Bacteroides thetaiotaomicron Putative oxalate:formate antiporter (BT_4379)

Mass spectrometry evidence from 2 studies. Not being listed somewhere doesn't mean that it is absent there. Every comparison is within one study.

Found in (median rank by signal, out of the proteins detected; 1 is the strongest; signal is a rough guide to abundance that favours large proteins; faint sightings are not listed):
* cultured cells  #1300 of 2200 (1 study)

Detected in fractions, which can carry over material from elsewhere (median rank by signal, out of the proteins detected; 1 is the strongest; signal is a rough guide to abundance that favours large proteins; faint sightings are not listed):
* cultured cells, membranes  #310 of 3200 (1 study)

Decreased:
* whole cells of Bacteroides thetaiotaomicron VPI-5482; BT1221 (G6PDH) deletion vs wild type: 2.4× (n=6)
* whole cells of Bacteroides thetaiotaomicron VPI-5482; rokA (glucokinase) deletion vs wild type: 1.9× (n=5)
* whole cells of Bacteroides thetaiotaomicron VPI-5482; rokA deletion in ppGpp0 background vs ppGpp0 alone: 2× (n=6)